Cavia porcellus Uncharacterized protein (LBP) [A0A286X9J9]

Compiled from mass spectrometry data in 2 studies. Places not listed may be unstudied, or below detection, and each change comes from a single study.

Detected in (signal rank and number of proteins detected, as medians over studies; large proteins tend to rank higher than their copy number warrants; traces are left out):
* choroid  #3300 of 6700 (1 study)
* sclera  #3600 of 6100 (1 study)

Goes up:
* aortic constriction plus isoproterenol heart failure vs sham control — left ventricle free wall of guinea pig hearts — 1.7x (n=4)